## CG3321 (ATP synthase subunit e, mitochondrial) in Drosophila melanogaster

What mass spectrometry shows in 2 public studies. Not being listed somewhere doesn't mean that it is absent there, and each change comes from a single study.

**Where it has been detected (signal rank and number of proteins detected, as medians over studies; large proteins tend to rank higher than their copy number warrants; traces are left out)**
• male accessory gland  #210 of 1500 (1 study)
• female reproductive tract  #240 of 1700 (1 study)
• whole body  #400 of 3100 (1 study)